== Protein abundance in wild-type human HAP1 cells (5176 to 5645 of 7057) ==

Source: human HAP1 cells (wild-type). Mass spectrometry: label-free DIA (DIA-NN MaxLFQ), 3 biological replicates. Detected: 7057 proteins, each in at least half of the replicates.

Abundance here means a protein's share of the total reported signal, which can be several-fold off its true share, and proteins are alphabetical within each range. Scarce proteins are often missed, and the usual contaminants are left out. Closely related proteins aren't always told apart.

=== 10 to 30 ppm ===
  ABAT – 4-aminobutyrate aminotransferase, mitochondrial
  ABCC4 – ATP-binding cassette sub-family C member 4
  ABCD1 – ATP-binding cassette sub-family D member 1
  ABCD4 – Lysosomal cobalamin transporter ABCD4
  ABHD6 – Monoacylglycerol lipase ABHD6
  ACAD10 – Acyl-CoA dehydrogenase family member 10
  ACBD6 – Acyl-CoA-binding domain-containing protein 6
  ACP6 – Lysophosphatidic acid phosphatase type 6
  ACTR8 – Actin-related protein 8
  ADA – Adenosine deaminase
  ADCY3 – Adenylate cyclase type 3
  ADGRL3 – Adhesion G protein-coupled receptor L3
  AEN – Apoptosis-enhancing nuclease
  AFAP1 – Actin filament-associated protein 1
  AFF4 – AF4/FMR2 family member 4
  AFG1L – AFG1-like ATPase
  AGAP1 – Arf-GAP with GTPase, ANK repeat and PH domain-containing protein 1
  AGAP3 – Arf-GAP with GTPase, ANK repeat and PH domain-containing protein 3
  AIG1 – Androgen-induced gene 1 protein
  AJUBA – LIM domain-containing protein ajuba
  AKAP11 – A-kinase anchor protein 11
  ANK2 – Ankyrin-2
  ANKRD40 – Ankyrin repeat domain-containing protein 40
  ANKS1A – Ankyrin repeat and SAM domain-containing protein 1A
  ANPEP – Aminopeptidase N
  AP5B1 – AP-5 complex subunit beta-1
  APC – Adenomatous polyposis coli protein
  APPL2 – DCC-interacting protein 13-beta
  ARFIP2 – Arfaptin-2
  ARHGAP10 – Rho GTPase-activating protein 10
  ARHGAP19 – Rho GTPase-activating protein 19
  ARHGAP39 – Rho GTPase-activating protein 39
  ARRB1 – Beta-arrestin-1
  ARSB – Arylsulfatase B
  ASAP3 – Arf-GAP with SH3 domain, ANK repeat and PH domain-containing protein 3
  ASCC1 – Activating signal cointegrator 1 complex subunit 1
  ASMTL – Probable bifunctional dTTP/UTP pyrophosphatase/methyltransferase protein
  ATAT1 – Alpha-tubulin N-acetyltransferase 1
  ATF6B – Cyclic AMP-dependent transcription factor ATF-6 beta
  ATOX1 – Copper transport protein ATOX1
  B3GALT6 – Beta-1,3-galactosyltransferase 6
  B4GALNT1 – Beta-1,4 N-acetylgalactosaminyltransferase 1
  BCL10 – B-cell lymphoma/leukemia 10
  BCL2L12 – Bcl-2-like protein 12
  BET1 – BET1 homolog
  BIN3 – Bridging integrator 3
  BLTP2 – Bridge-like lipid transfer protein family member 2
  BPGM – Bisphosphoglycerate mutase
  BRCC3 – Lys-63-specific deubiquitinase BRCC36
  BROX – BRO1 domain-containing protein BROX
  BRPF3 – Bromodomain and PHD finger-containing protein 3
  C15orf39 – Uncharacterized protein C15orf39
  C1orf159 – Uncharacterized protein C1orf159
  C1orf43 – Protein C1orf43
  C4A – Complement C4-A
  CABIN1 – Calcineurin-binding protein cabin-1
  CACNA2D1 – Voltage-dependent calcium channel subunit alpha-2/delta-1
  CACUL1 – CDK2-associated and cullin domain-containing protein 1
  CARNMT1 – Carnosine N-methyltransferase
  CASKIN2 – Caskin-2
  CASP2 – Caspase-2
  CBX4 – E3 SUMO-protein ligase CBX4
  CCDC106 – Coiled-coil domain-containing protein 106
  CCDC117 – Coiled-coil domain-containing protein 117
  CCDC25 – Coiled-coil domain-containing protein 25
  CCDC88C – Protein Daple
  CCNY – Cyclin-Y
  CCZ1B/CCZ1 – Vacuolar fusion protein CCZ1 homolog B
  CD81 – CD81 antigen
  CDK10 – Cyclin-dependent kinase 10
  CDK13 – Cyclin-dependent kinase 13
  CEBPB – CCAAT/enhancer-binding protein beta
  CENPE – Centromere-associated protein E
  CENPK – Centromere protein K
  CENPO – Centromere protein O
  CENPS – Centromere protein S
  CENPT – Centromere protein T
  CEP20 – Centrosomal protein 20
  CEP43 – Centrosomal protein 43
  CEP97 – Centrosomal protein of 97 kDa
  CFAP298 – Cilia- and flagella-associated protein 298
  CHMP3 – Charged multivesicular body protein 3
  CHUK – Inhibitor of nuclear factor kappa-B kinase subunit alpha
  CLSTN1 – Calsyntenin-1
  CMC4 – Cx9C motif-containing protein 4
  CNNM2 – Metal transporter CNNM2
  CNNM4 – Metal transporter CNNM4
  CNOT8 – CCR4-NOT transcription complex subunit 8
  COG7 – Conserved oligomeric Golgi complex subunit 7
  COG8 – Conserved oligomeric Golgi complex subunit 8
  COL26A1 – Collagen alpha-1(XXVI) chain
  COMMD9 – COMM domain-containing protein 9
  CPNE2 – Copine-2
  CPQ – Carboxypeptidase Q
  CSNK1G3 – Casein kinase I isoform gamma-3
  CTDSP1 – Carboxy-terminal domain RNA polymerase II polypeptide A small phosphatase 1
  CTSF – Cathepsin F
  CXorf38 – Uncharacterized protein CXorf38
  DAB2 – Disabled homolog 2
  DCAF5 – DDB1- and CUL4-associated factor 5
  DCP1B – mRNA-decapping enzyme 1B
  DDA1 – DET1- and DDB1-associated protein 1
  DDX59 – Probable ATP-dependent RNA helicase DDX59
  DECR2 – Peroxisomal 2,4-dienoyl-CoA reductase [(3E)-enoyl-CoA-producing]
  DENND10P1 – Putative DENN domain-containing protein 10 B
  DHDDS – Dehydrodolichyl diphosphate synthase complex subunit DHDDS
  DHRSX – Polyprenol dehydrogenase
  DHX34 – Probable ATP-dependent RNA helicase DHX34
  DIAPH3 – Protein diaphanous homolog 3
  DIS3L – DIS3-like exonuclease 1
  DLX6 – Homeobox protein DLX-6
  DNMBP – Dynamin-binding protein
  DONSON – Protein downstream neighbor of Son
  DPH6 – Diphthine--ammonia ligase
  DPP9 – Dipeptidyl peptidase 9
  DTNBP1 – Dysbindin
  DVL1/DVL1P1 – Segment polarity protein dishevelled homolog DVL-1
  DYNLT1 – Dynein light chain Tctex-type 1
  EGFR – Epidermal growth factor receptor
  ELMO2 – Engulfment and cell motility protein 2
  ENPP1 – Ectonucleotide pyrophosphatase/phosphodiesterase family member 1
  EP300 – Histone acetyltransferase p300
  EPM2AIP1 – EPM2A-interacting protein 1
  ERCC4 – DNA repair endonuclease XPF
  ERF – ETS domain-containing transcription factor ERF
  ERI3 – ERI1 exoribonuclease 3
  ERVK-24 – Endogenous retrovirus group K member 24 Gag polyprotein
  EXOC8 – Exocyst complex component 8
  EXT1 – Exostosin-1
  FADD – FAS-associated death domain protein
  FAM111B – Serine protease FAM111B
  FAM234A – Protein FAM234A
  FAM3A – Protein FAM3A
  FAM83H – Protein FAM83H
  FAR2 – Fatty acyl-CoA reductase 2
  FBLIM1 – Filamin-binding LIM protein 1
  FBXL6 – F-box/LRR-repeat protein 6
  FBXO11 – F-box only protein 11
  FBXO21 – F-box only protein 21
  FBXO30 – F-box only protein 30
  FCHO2 – F-BAR domain only protein 2
  FHL3 – Four and a half LIM domains protein 3
  FHOD1 – FH1/FH2 domain-containing protein 1
  FKBP15 – FK506-binding protein 15
  FNDC3B – Fibronectin type III domain-containing protein 3B
  FNTB – Protein farnesyltransferase subunit beta
  FOXO1 – Forkhead box protein O1
  FPGS – Folylpolyglutamate synthase, mitochondrial
  FSD1 – Fibronectin type III and SPRY domain-containing protein 1
  GALE – UDP-glucose 4-epimerase
  GALM – Galactose mutarotase
  GALNS – N-acetylgalactosamine-6-sulfatase
  GATC – Glutamyl-tRNA(Gln) amidotransferase subunit C, mitochondrial
  GEMIN8 – Gem-associated protein 8
  GGT7 – Glutathione hydrolase 7
  GIT2 – ARF GTPase-activating protein GIT2
  GLCE – D-glucuronyl C5-epimerase
  GMDS – GDP-mannose 4,6 dehydratase
  GMEB1 – Glucocorticoid modulatory element-binding protein 1
  GNB1L – Guanine nucleotide-binding protein subunit beta-like protein 1
  GOLGA1 – Golgin subfamily A member 1
  GOLPH3L – Golgi phosphoprotein 3-like
  GPATCH1 – G patch domain-containing protein 1
  GPATCH8 – G patch domain-containing protein 8
  GPM6A – Neuronal membrane glycoprotein M6-a
  GPR89A/GPR89B – Golgi pH regulator A
  GPRC5B – G-protein coupled receptor family C group 5 member B
  GPRC5C – G-protein coupled receptor family C group 5 member C
  GRAMD1A – Protein Aster-A
  GSTA4 – Glutathione S-transferase A4
  HABP4 – Intracellular hyaluronan-binding protein 4
  HEATR5B – HEAT repeat-containing protein 5B
  HELZ – Probable helicase with zinc finger domain
  HERC1 – Probable E3 ubiquitin-protein ligase HERC1
  HERC5 – E3 ISG15--protein ligase HERC5
  HMGN4 – High mobility group nucleosome-binding domain-containing protein 4
  HPS3 – BLOC-2 complex member HPS3
  HPS6 – BLOC-2 complex member HPS6
  HS1BP3 – HCLS1-binding protein 3
  HSF1 – Heat shock factor protein 1
  HTT – Huntingtin
  IFRD2 – Interferon-related developmental regulator 2
  IFT172 – Intraflagellar transport protein 172 homolog
  INPP5B – Type II inositol 1,4,5-trisphosphate 5-phosphatase
  IP6K1 – Inositol hexakisphosphate kinase 1
  IQCB1 – IQ calmodulin-binding motif-containing protein 1
  ITM2C – Integral membrane protein 2C
  JADE3 – Protein Jade-3
  KCTD9 – BTB/POZ domain-containing protein KCTD9
  KDM3A – Lysine-specific demethylase 3A
  KDM6A – Lysine-specific demethylase 6A
  KHDC4 – KH homology domain-containing protein 4
  KIAA0319L – Dyslexia-associated protein KIAA0319-like protein
  KIF21A – Kinesin-like protein KIF21A
  KLHDC4 – Kelch domain-containing protein 4
  KLHL11 – Kelch-like protein 11
  KLHL22 – Kelch-like protein 22
  KLHL7 – Kelch-like protein 7
  KMT2D – Histone-lysine N-methyltransferase 2D
  KTI12 – Protein KTI12 homolog
  LRATD2 – Protein LRATD2
  LRIF1 – Ligand-dependent nuclear receptor-interacting factor 1
  LYPLA2 – Acyl-protein thioesterase 2
  LYSMD2 – LysM and putative peptidoglycan-binding domain-containing protein 2
  LZTFL1 – Leucine zipper transcription factor-like protein 1
  MAFG – Transcription factor MafG
  MAGED4 – Melanoma-associated antigen D4
  MALSU1 – Mitochondrial assembly of ribosomal large subunit protein 1
  MALT1 – Mucosa-associated lymphoid tissue lymphoma translocation protein 1
  MAN1A1 – Mannosyl-oligosaccharide 1,2-alpha-mannosidase IA
  MAN1A2 – Mannosyl-oligosaccharide 1,2-alpha-mannosidase IB
  MAN2C1 – Alpha-mannosidase 2C1
  MANEA – Glycoprotein endo-alpha-1,2-mannosidase
  MAP2 – Microtubule-associated protein 2
  MAP3K4 – Mitogen-activated protein kinase kinase kinase 4
  MAP4K3 – Mitogen-activated protein kinase kinase kinase kinase 3
  MAPK9 – Mitogen-activated protein kinase 9
  MARCHF6 – E3 ubiquitin-protein ligase MARCHF6
  MCEE – Methylmalonyl-CoA epimerase, mitochondrial
  MCUB – Calcium uniporter regulatory subunit MCUb, mitochondrial
  MEAK7 – MTOR-associated protein MEAK7
  MED22 – Mediator of RNA polymerase II transcription subunit 22
  MELTF – Melanotransferrin
  METTL2B – tRNA N(3)-cytidine methyltransferase METTL2B
  MEX3C – RNA-binding E3 ubiquitin-protein ligase MEX3C
  MFSD8 – Major facilitator superfamily domain-containing protein 8
  MICU1 – Calcium uptake protein 1, mitochondrial
  MIER1 – Mesoderm induction early response protein 1
  MINDY3 – Ubiquitin carboxyl-terminal hydrolase MINDY-3
  MLLT1 – Protein ENL
  MLYCD – Malonyl-CoA decarboxylase, mitochondrial
  MSL3 – MSL complex subunit 3
  MTERF1 – Transcription termination factor 1, mitochondrial
  MTFR2 – Mitochondrial fission regulator 2
  MTHFR – Methylenetetrahydrofolate reductase (NADPH)
  MTHFS – 5-formyltetrahydrofolate cyclo-ligase
  MTMR6 – Phosphatidylinositol-3,5-bisphosphate 3-phosphatase MTMR6
  MXRA7 – Matrix-remodeling-associated protein 7
  MYC – Myc proto-oncogene protein
  MYO9B – Unconventional myosin-IXb
  NAGK – N-acetyl-D-glucosamine kinase
  NAGLU – Alpha-N-acetylglucosaminidase
  NAV3 – Neuron navigator 3
  NCOA2 – Nuclear receptor coactivator 2
  NDRG2 – Protein NDRG2
  NDST1 – Bifunctional heparan sulfate N-deacetylase/N-sulfotransferase 1
  NEDD4 – E3 ubiquitin-protein ligase NEDD4
  NEK7 – Serine/threonine-protein kinase Nek7
  NFAT5 – Nuclear factor of activated T-cells 5
  NGRN – Neugrin
  NHSL2 – NHS-like protein 2
  NOTCH1 – Neurogenic locus notch homolog protein 1
  NR2C2 – Nuclear receptor subfamily 2 group C member 2
  NR2C2AP – Nuclear receptor 2C2-associated protein
  NUDT2 – Bis(5'-nucleosyl)-tetraphosphatase [asymmetrical]
  NUFIP1 – FMR1-interacting protein NUFIP1
  OPLAH – 5-oxoprolinase
  OSBPL6 – Oxysterol-binding protein-related protein 6
  OTUD5 – OTU domain-containing protein 5
  PAAT – ATPase PAAT
  PANK3 – Pantothenate kinase 3
  PANX1 – Pannexin-1
  PAPOLG – Poly(A) polymerase gamma
  PAPSS2 – Bifunctional 3'-phosphoadenosine 5'-phosphosulfate synthase 2
  PAQR4 – Progestin and adipoQ receptor family member 4
  PBX1 – Pre-B-cell leukemia transcription factor 1
  PCDH1 – Protocadherin-1
  PCGF3 – Polycomb group RING finger protein 3
  PCSK6 – Proprotein convertase subtilisin/kexin type 6
  PDCD7 – Programmed cell death protein 7
  PDSS1 – All trans-polyprenyl-diphosphate synthase PDSS1
  PEAK1 – Inactive tyrosine-protein kinase PEAK1
  PEDS1 – Plasmanylethanolamine desaturase 1
  PER3 – Period circadian protein homolog 3
  PEX5 – Peroxisomal targeting signal 1 receptor
  PEX6 – Peroxisomal ATPase PEX6
  PGS1 – CDP-diacylglycerol--glycerol-3-phosphate 3-phosphatidyltransferase, mitochondrial
  PHAX – Phosphorylated adapter RNA export protein
  PHC1 – Polyhomeotic-like protein 1
  PHF19 – PHD finger protein 19
  PHKB – Phosphorylase b kinase regulatory subunit beta
  PIAS4 – E3 SUMO-protein ligase PIAS4
  PKN3 – Serine/threonine-protein kinase N3
  PLCD1 – 1-phosphatidylinositol 4,5-bisphosphate phosphodiesterase delta-1
  PLD2 – Phospholipase D2
  PLEKHA3 – Pleckstrin homology domain-containing family A member 3
  PLIN2 – Perilipin-2
  PLTP – Phospholipid transfer protein
  PMF1 – Polyamine-modulated factor 1
  PMS1 – PMS1 protein homolog 1
  PMS2 – Mismatch repair endonuclease PMS2
  PNISR – Arginine/serine-rich protein PNISR
  PNKP – Bifunctional polynucleotide phosphatase/kinase
  POLR2J – DNA-directed RNA polymerase II subunit RPB11-a
  POP5 – Ribonuclease P/MRP protein subunit POP5
  PPCDC – Phosphopantothenoylcysteine decarboxylase
  PPFIA2 – Liprin-alpha-2
  PPP1R9A – Neurabin-1
  PPP3CC – Serine/threonine-protein phosphatase 2B catalytic subunit gamma isoform
  PPP4R3B/PPP4R3A – Serine/threonine-protein phosphatase 4 regulatory subunit 3B
  PPTC7 – Protein phosphatase PTC7 homolog
  PRDM2 – PR domain zinc finger protein 2
  PRKAG1 – 5'-AMP-activated protein kinase subunit gamma-1
  PSMG4 – Proteasome assembly chaperone 4
  PTER – N-acetyltaurine hydrolase
  PTGR2 – Prostaglandin reductase 2
  PTP4A1 – Protein tyrosine phosphatase type IVA 1
  PURB – Transcriptional regulator protein Pur-beta
  PWWP3A – PWWP domain-containing DNA repair factor 3A
  RAB11FIP5 – Rab11 family-interacting protein 5
  RAB27B/RAB27A – Ras-related protein Rab-27B
  RAB30 – Ras-related protein Rab-30
  RAB43 – Ras-related protein Rab-43
  RABEPK – Rab9 effector protein with kelch motifs
  RABGGTA – Geranylgeranyl transferase type-2 subunit alpha
  RBMS2 – RNA-binding motif, single-stranded-interacting protein 2
  RECQL5 – ATP-dependent DNA helicase Q5
  RETREG1 – Reticulophagy regulator 1
  RETREG2 – Reticulophagy regulator 2
  RFK – Riboflavin kinase
  RFX1 – MHC class II regulatory factor RFX1
  RILPL1 – RILP-like protein 1
  RIMOC1 – RAB7A-interacting MON1-CCZ1 complex subunit 1
  RINT1 – RAD50-interacting protein 1
  RLF – Zinc finger protein Rlf
  RMND5A – E3 ubiquitin-protein transferase RMND5A
  RNF14 – E3 ubiquitin-protein ligase RNF14
  RNF31 – E3 ubiquitin-protein ligase RNF31
  RNF34 – E3 ubiquitin-protein ligase RNF34
  RNPC3 – RNA-binding region-containing protein 3
  RPE – Ribulose-phosphate 3-epimerase
  RPL26L1 – Ribosomal protein uL24-like
  RPP14 – Ribonuclease P protein subunit p14
  RPS6KB2 – Ribosomal protein S6 kinase beta-2
  RSPRY1 – RING finger and SPRY domain-containing protein 1
  RTN4R – Reticulon-4 receptor
  S100A11 – Protein S100-A11
  SALL1 – Sal-like protein 1
  SALL2 – Sal-like protein 2
  SCAPER – S phase cyclin A-associated protein in the endoplasmic reticulum
  SECISBP2L – Selenocysteine insertion sequence-binding protein 2-like
  SEMA4C – Semaphorin-4C
  SERINC1 – Serine incorporator 1
  SERPINF1 – Pigment epithelium-derived factor
  SETD7 – Histone-lysine N-methyltransferase SETD7
  SETMAR – Histone-lysine N-methyltransferase SETMAR
  SEZ6L2 – Seizure 6-like protein 2
  SFT2D3 – Vesicle transport protein SFT2C
  SGPP1 – Sphingosine-1-phosphate phosphatase 1
  SGTB – Small glutamine-rich tetratricopeptide repeat-containing protein beta
  SHROOM2 – Protein Shroom2
  SIN3B – Paired amphipathic helix protein Sin3b
  SIRT1 – NAD-dependent protein deacetylase sirtuin-1
  SIX4 – Homeobox protein SIX4
  SLBP – Histone RNA hairpin-binding protein
  SLC25A46 – Mitochondrial outer membrane protein SLC25A46
  SLC30A6 – Zinc transporter 6
  SLC44A2 – Choline transporter-like protein 2
  SLU7 – Pre-mRNA-splicing factor SLU7
  SMAP1 – Stromal membrane-associated protein 1
  SMARCAL1 – SWI/SNF-related matrix-associated actin-dependent regulator of chromatin subfamily A-like protein 1
  SMG1 – Serine/threonine-protein kinase SMG1
  SMG7 – Nonsense-mediated mRNA decay factor SMG7
  SMIM8 – Small integral membrane protein 8
  SNAP47 – Synaptosomal-associated protein 47
  SNTB1 – Beta-1-syntrophin
  SNX11 – Sorting nexin-11
  SNX24 – Sorting nexin-24
  SPG11 – Spatacsin
  SPINDOC – Spindlin interactor and repressor of chromatin-binding protein
  SPINT2 – Kunitz-type protease inhibitor 2
  STK4 – Serine/threonine-protein kinase 4
  STX17 – Syntaxin-17
  SUV39H2 – Histone-lysine N-methyltransferase SUV39H2
  SYNM – Synemin
  TAB2 – TGF-beta-activated kinase 1 and MAP3K7-binding protein 2
  TAF1B – TATA box-binding protein-associated factor RNA polymerase I subunit B
  TAF8 – Transcription initiation factor TFIID subunit 8
  TAOK2 – Serine/threonine-protein kinase TAO2
  TAOK3 – Serine/threonine-protein kinase TAO3
  TARS3 – Threonine--tRNA ligase 2, cytoplasmic
  TBC1D10B – TBC1 domain family member 10B
  TBC1D17 – TBC1 domain family member 17
  TBC1D7 – TBC1 domain family member 7
  TCF3 – Transcription factor E2-alpha
  TET1 – Methylcytosine dioxygenase TET1
  TEX30 – Testis-expressed protein 30
  TGFBRAP1 – Transforming growth factor-beta receptor-associated protein 1
  TGOLN2 – Trans-Golgi network integral membrane protein 2
  TMED3 – Transmembrane emp24 domain-containing protein 3
  TMEM106B – Transmembrane protein 106B
  TMEM129 – E3 ubiquitin-protein ligase TM129
  TMEM263 – Transmembrane protein 263
  TMEM87A – Transmembrane protein 87A
  TMSB4X – Thymosin beta-4
  TNRC6A – Trinucleotide repeat-containing gene 6A protein
  TRAF6 – TNF receptor-associated factor 6
  TRAPPC11 – Trafficking protein particle complex subunit 11
  TRAPPC5 – Trafficking protein particle complex subunit 5
  TRIM14 – Tripartite motif-containing protein 14
  TRIM5 – Tripartite motif-containing protein 5
  TRIO – Triple functional domain protein
  TRIP4 – Activating signal cointegrator 1
  TSC2 – Tuberin
  TSEN54 – tRNA-splicing endonuclease subunit Sen54
  TTC13 – Tetratricopeptide repeat protein 13
  TTC21B – Tetratricopeptide repeat protein 21B
  TTC33 – Tetratricopeptide repeat protein 33
  TTC38 – Tetratricopeptide repeat protein 38
  TUB – Tubby protein homolog
  TUSC3 – Dolichyl-diphosphooligosaccharide--protein glycosyltransferase subunit TUSC3
  TXN2 – Thioredoxin, mitochondrial
  TYRO3 – Tyrosine-protein kinase receptor TYRO3
  TYSND1 – Peroxisomal leader peptide-processing protease
  UBE2D2 – Ubiquitin-conjugating enzyme E2 D2
  UBR2 – E3 ubiquitin-protein ligase UBR2
  ULBP3 – UL16-binding protein 3
  UPRT – Uracil phosphoribosyltransferase homolog
  URGCP – Up-regulator of cell proliferation
  USP12/USP46 – Ubiquitin carboxyl-terminal hydrolase 12
  USP16 – Ubiquitin carboxyl-terminal hydrolase 16
  USP30 – Ubiquitin carboxyl-terminal hydrolase 30
  USP34 – Ubiquitin carboxyl-terminal hydrolase 34
  USP37 – Ubiquitin carboxyl-terminal hydrolase 37
  UST – Uronyl 2-sulfotransferase
  VEZT – Vezatin
  VPS37B – Vacuolar protein sorting-associated protein 37B
  VRK3 – Serine/threonine-protein kinase VRK3
  WAC – WW domain-containing adapter protein with coiled-coil
  WAPL – Wings apart-like protein homolog
  WDFY3 – WD repeat and FYVE domain-containing protein 3
  WDR13 – WD repeat-containing protein 13
  WDR24 – GATOR2 complex protein WDR24
  WDR37 – WD repeat-containing protein 37
  WDR44 – WD repeat-containing protein 44
  WDR73 – Integrator complex assembly factor WDR73
  WNK2 – Serine/threonine-protein kinase WNK2
  WRAP73 – WD repeat-containing protein WRAP73
  WWC2 – Protein WWC2
  XRCC4 – DNA repair protein XRCC4
  ZBTB11 – Zinc finger and BTB domain-containing protein 11
  ZBTB21 – Zinc finger and BTB domain-containing protein 21
  ZDHHC20 – Palmitoyltransferase ZDHHC20
  ZFYVE19 – Abscission/NoCut checkpoint regulator
  ZKSCAN1 – Zinc finger protein with KRAB and SCAN domains 1
  ZMYM1 – Zinc finger MYM-type protein 1
  ZNF292 – Zinc finger protein 292
  ZNF384 – Zinc finger protein 384
  ZNF48 – Zinc finger protein 48
  ZNF507 – Zinc finger protein 507
  ZNF616 – Zinc finger protein 616
  ZNF668 – Zinc finger protein 668
  ZNHIT6 – Box C/D snoRNA protein 1
  ZZEF1 – Zinc finger ZZ-type and EF-hand domain-containing protein 1

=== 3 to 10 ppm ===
  ARHGAP12 – Rho GTPase-activating protein 12
  AVEN – Cell death regulator Aven
  CERS5 – Ceramide synthase 5
  DNAJC5 – DnaJ homolog subfamily C member 5
  EIF2AK3 – Eukaryotic translation initiation factor 2-alpha kinase 3
  FUT11 – GDP-fucose protein O-fucosyltransferase 4
  NEDD1 – Protein NEDD1
  PI4K2B – Phosphatidylinositol 4-kinase type 2-beta
  PPP1R35 – Protein phosphatase 1 regulatory subunit 35
  SFT2D2 – Vesicle transport protein SFT2B
  SLC25A25 – Mitochondrial adenyl nucleotide antiporter SLC25A25
  SNX8 – Sorting nexin-8
  TSC22D2 – TSC22 domain family protein 2
  UBE2J1 – Ubiquitin-conjugating enzyme E2 J1
  URI1 – Unconventional prefoldin RPB5 interactor 1
  ZNF217 – Zinc finger protein 217